Glycine max LOC100786832 – diaminopimelate decarboxylase [C6TA11]

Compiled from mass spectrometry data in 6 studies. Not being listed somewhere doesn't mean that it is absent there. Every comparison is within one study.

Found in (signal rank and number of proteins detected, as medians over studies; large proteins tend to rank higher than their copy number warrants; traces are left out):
- leaf — no. 450 of 4500 (2 studies, 370 to 520)
- root — no. 610 of 5500 (1 study)
- radicle — no. 600 of 3100 (1 study)
- seed — no. 1100 of 3500 (1 study)
- alternative protein food — no. 1600 of 4300 (1 study)